INPP5K Inositol polyphosphate 5-phosphatase K, Homo sapiens (entries 1 to 159 of 319)

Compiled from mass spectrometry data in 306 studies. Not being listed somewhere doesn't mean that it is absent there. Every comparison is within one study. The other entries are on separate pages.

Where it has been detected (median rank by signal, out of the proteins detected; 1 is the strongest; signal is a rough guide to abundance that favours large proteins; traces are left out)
- retinal pigment epithelium  no. 1500 of 7100 (1 study)
- OV231 cells  no. 1800 of 7200 (1 study)
- cultured adipocytes  no. 1800 of 6000 (1 study)
- platelets  no. 1500 of 3800 (2 studies, 1400 to 1500)
- NCI-H660 cells  no. 2500 of 9500 (1 study)
- iPSC-derived retinal pigment epithelium  no. 2300 of 7600 (1 study)
- PEO1 cells  no. 2200 of 6300 (1 study)
- LGG275 astrocytoma cells  no. 2100 of 5300 (1 study)
- fibroblasts (Homo sapiens with Murine respirovirus)  no. 2500 of 7300 (1 study)
- valve interstitial cells  no. 2600 of 7600 (1 study)
- MEL202 R625G-DEG cells  no. 2700 of 7900 (1 study)
- blood platelets  no. 1900 of 3700 (2 studies, 1800 to 2000)
- subcutaneous adipose tissue  no. 1700 of 3100 (2 studies, 1500 to 1900)
- A549 cells (Homo sapiens with Influenza A virus)  no. 2900 of 8800 (2 studies, 2700 to 3100)
- HEK293T cells (Homo sapiens with Severe acute respiratory syndrome coronavirus 2)  no. 2300 of 5200 (1 study)
- hippocampus  no. 2300 of 5300 (1 study)
- T2 cells  no. 2200 of 4700 (1 study)
- iPSC-derived microglia  no. 2600 of 6500 (3 studies, 2100 to 3900)
- K029A cells  no. 2600 of 6300 (1 study)
- CD8+ T cell clones  no. 1800 of 2800 (1 study)
- PANC-1 cells  no. 3000 of 8500 (2 studies, 1200 to 4900)
- bile duct  no. 2300 of 4600 (1 study)
- limbal epithelial stem cells  no. 2200 of 4100 (1 study)
- colorectal cancer organoids  no. 2700 of 6400 (1 study)
- vertebra bone marrow  no. 2500 of 5400 (1 study)
- liver sinusoidal endothelial cells  no. 2800 of 6800 (1 study)
- NCI-H1975 cells  no. 3100 of 7900 (1 study)
- hepatic stellate cells  no. 2800 of 6400 (1 study)
- SNU-C5 cells (Homo sapiens with Escherichia coli)  no. 3400 of 9100 (1 study)
- dermal fibroblasts  no. 3000 of 7100 (2 studies, 2500 to 3500)
- N/TERT-1 keratinocytes  no. 3000 of 6900 (1 study)
- monocyte-derived mature dendritic cells (Homo sapiens with Human alphaherpesvirus 2)  no. 2200 of 3900 (1 study)
- OCI-Ly1 cells  no. 3200 of 7900 (1 study)
- organotypic epidermis  no. 3000 of 6700 (1 study)
- SNU-C5 cells  no. 3300 of 8000 (1 study)
- kidney tubular epithelial cells  no. 3500 of 9200 (1 study)
- BLM cells  no. 3300 of 7700 (1 study)
- H441 cells  no. 3300 of 7600 (1 study)
- fibroblasts  no. 3200 of 7300 (3 studies, 2600 to 3700)
- cerebral cortex  no. 3000 of 6100 (2 studies, 2800 to 3200)
- CD8+ CAR-T cells  no. 3000 of 6400 (1 study)
- iPSC-derived endothelial cells  no. 3100 of 6700 (1 study)
- NCI-H2030 cells  no. 3400 of 7900 (1 study)
- CA1 region of hippocampus  no. 2800 of 5300 (1 study)
- NB1 cells  no. 3500 of 8300 (2 studies, 2100 to 4900)
- HaCaT cells (Homo sapiens with Human alphaherpesvirus 1)  no. 2900 of 5800 (1 study)
- perirhinal cortex  no. 2700 of 4900 (1 study)
- PC-3 cells  no. 3500 of 8300 (2 studies, 2800 to 4300)
- brain  no. 3000 of 5500 (2 studies, 2800 to 3100)
- acute myeloid leukemia cells  no. 2600 of 4300 (1 study)
- hepatocytes  no. 2900 of 5100 (1 study)
- OVCAR-3 cells  no. 3800 of 8700 (2 studies, 1200 to 6400)
- LPS141 cells  no. 3700 of 8200 (1 study)
- MEG-01 cells  no. 3500 of 7300 (2 studies, 2900 to 4100)
- skull bone marrow  no. 2700 of 4300 (1 study)
- mature monocyte-derived dendritic cells  no. 2500 of 3800 (1 study)
- lung microvascular endothelial cells  no. 2800 of 4600 (1 study)
- skin  no. 2900 of 4700 (2 studies, 2600 to 3100)
- cancer-associated fibroblasts  no. 3300 of 6400 (1 study)
- glioma stem cells  no. 3900 of 8500 (2 studies, 3200 to 4500)
- HSMM-C3 cells  no. 2700 of 4100 (1 study)
- blood outgrowth endothelial cells  no. 3800 of 8300 (1 study)
- cardiac endothelial cells  no. 3800 of 8400 (1 study)
- iPSC-derived neural cells  no. 3800 of 8300 (1 study)
- DAOY cells  no. 3500 of 7000 (1 study)
- 1BR3-hTERT cells  no. 3600 of 7400 (1 study)
- umbilical vein endothelial cells  no. 3200 of 5900 (3 studies, 2600 to 3900)
- endothelial colony forming cells  no. 3800 of 8300 (1 study)
- peripheral blood mononuclear cells  no. 3300 of 6300 (3 studies, 2800 to 3600)
- liver endothelial cells  no. 3900 of 8400 (1 study)
- neutrophils  no. 3000 of 5000 (1 study)
- SW480 cells  no. 3800 of 7900 (5 studies, 2600 to 4300)
- monocyte-derived mature dendritic cells  no. 2700 of 3900 (1 study)
- pelvis  no. 3200 of 5400 (1 study)
- glioblastoma cells  no. 4000 of 8700 (2 studies, 3500 to 4500)
- cardiac fibroblasts  no. 2700 of 3900 (1 study)
- pancreatic tumor  no. 3900 of 8200 (2 studies, 3300 to 4600)
- anterior lens capsule  no. 3200 of 5500 (1 study)
- CD4+ T cells  no. 3900 of 7700 (2 studies, 3600 to 4100)
- SK-MEL-147 cells  no. 3900 of 8000 (1 study)
- mesangial cells  no. 3600 of 6800 (1 study)
- jejunal enterocytes  no. 3500 of 6200 (1 study)
- entorhinal cortex  no. 3100 of 4800 (1 study)
- OV81.2 cells  no. 3800 of 7200 (1 study)
- 1321N1 cells  no. 4600 of 11000 (1 study)
- HFFF-TERT fibroblasts (Homo sapiens with Human betaherpesvirus 5)  no. 3900 of 7800 (1 study)
- MRC-5 cells (Homo sapiens with Simian adenovirus Y25 with Severe acute respiratory syndrome coronavirus 2)  no. 3400 of 5900 (1 study)
- SH-SY5Y cells  no. 4000 of 8000 (10 studies, middle half 3700 to 4700)
- ARPE-19 cells  no. 4100 of 8300 (1 study)
- 22Rv1 cells  no. 3800 of 7000 (2 studies, 3200 to 4300)
- MM.1S cells  no. 3800 of 7000 (3 studies, 3600 to 4400)
- pancreatic neuroendocrine neoplasm  no. 3800 of 7000 (1 study)
- HUVEC  no. 3900 of 7500 (4 studies, 3100 to 5600)
- LNCaP cells  no. 4200 of 8800 (1 study)
- U251 cells  no. 3700 of 6600 (2 studies)
- Jurkat cells  no. 3900 of 7500 (5 studies, 3200 to 5900)
- aortic endothelial cells  no. 4200 of 8600 (1 study)
- RH36 cells  no. 3000 of 4300 (1 study)
- MRC-5 cells  no. 3500 of 5900 (1 study)
- liver  no. 3200 of 5000 (8 studies, middle half 2700 to 3400)
- SW620 cells  no. 4000 of 7900 (1 study)
- U2OS cells  no. 3900 of 7400 (7 studies, 2600 to 5600)
- kidney endothelial cells  no. 4200 of 8500 (1 study)
- heart  no. 3000 of 4400 (1 study)
- naive T cells  no. 3400 of 5400 (1 study)
- endothelial cells  no. 3000 of 4300 (1 study)
- craniopharyngioma  no. 3300 of 5300 (1 study)
- A375 cells  no. 4100 of 8000 (4 studies, 3000 to 4900)
- lung endothelial cells  no. 4300 of 8500 (1 study)
- hESC-derived organoids  no. 3900 of 7200 (1 study)
- aortic smooth muscle cells  no. 3400 of 5300 (1 study)
- SUM159PT cells  no. 3400 of 5500 (1 study)
- LX-2 cells  no. 4000 of 7300 (2 studies, 3200 to 4800)
- VCaP cells  no. 3700 of 6300 (2 studies, 3400 to 4000)
- HEK293T cells  no. 4000 of 7400 (7 studies, 2300 to 5400)
- CD4+CCR6+ T cells  no. 3300 of 5000 (1 study)
- memory T cells  no. 3500 of 5500 (1 study)
- MCF-7 cells  no. 4100 of 7600 (11 studies, middle half 3800 to 4600)
- Flp-In T-REx 293 cells  no. 4300 of 8300 (1 study)
- skin fibroblasts  no. 3400 of 5000 (2 studies, 3100 to 3700)
- brain endothelial cells  no. 4400 of 8500 (1 study)
- HPNE cells  no. 3300 of 4900 (1 study)
- cancer cell lines  no. 3900 of 6600 (1 study)
- iPSC-derived neuronal cells  no. 4200 of 7600 (1 study)
- Calu-3 cells  no. 4100 of 7400 (1 study)
- head and neck squamous cell carcinoma tumor  no. 4600 of 9200 (1 study)
- MDA-MB-468 cells  no. 4500 of 8800 (2 studies, 4100 to 4900)
- CD4+ CAR-T cells  no. 3400 of 5100 (1 study)
- HPAF-II cells  no. 3400 of 4900 (1 study)
- HCT116 cells  no. 4500 of 8500 (6 studies, 2900 to 5700)
- 293T cells  no. 4200 of 7600 (1 study)
- double-positive cells  no. 3700 of 5800 (1 study)
- BT-549 cells  no. 4100 of 7000 (1 study)
- proximal tubular epithelial cells  no. 3900 of 6400 (1 study)
- cholangiocytes  no. 4200 of 7500 (1 study)
- HaCaT cells  no. 4500 of 8400 (3 studies, 3000 to 5400)
- 293T cells (Homo sapiens with Severe acute respiratory syndrome coronavirus 2)  no. 4300 of 7600 (1 study)
- Caco-2 cells (Homo sapiens with Severe acute respiratory syndrome coronavirus 2)  no. 4200 of 7400 (1 study)
- AML cells  no. 3900 of 6300 (2 studies, 3600 to 4200)
- Caco-2 cells  no. 4200 of 7400 (1 study)
- lung  no. 4900 of 9800 (2 studies, 3800 to 6000)
- neural progenitor cells  no. 3700 of 5700 (1 study)
- neurons  no. 3700 of 5800 (1 study)
- skin organoid epidermis  no. 4200 of 7100 (1 study)
- SK-N-BE(2) cells  no. 4300 of 7600 (1 study)
- prostate cancer cells  no. 4900 of 9600 (1 study)
- WM239A cells  no. 4200 of 7200 (1 study)
- HT-1080 cells  no. 4600 of 8500 (2 studies, 3700 to 5500)
- iPSC-derived neurons  no. 4300 of 7600 (2 studies, 3700 to 5000)
- U-87 MG cells  no. 4400 of 7900 (2 studies, 4400 to 4500)
- peripheral blood leukemia cells  no. 3800 of 5800 (1 study)
- A549 cells  no. 4300 of 7400 (11 studies, middle half 3600 to 4800)
- pancreatic islets  no. 4200 of 6900 (1 study)
- HMC3 cells  no. 4500 of 8100 (2 studies, 4000 to 5000)
- RCC4 cells  no. 4000 of 6300 (1 study)
- cultured cancer cells  no. 4600 of 8300 (1 study)
- melanoma cells  no. 4400 of 7400 (1 study)
- GAMG cells  no. 4200 of 7000 (2 studies, 4100 to 4400)
- A673 cells  no. 4100 of 6300 (1 study)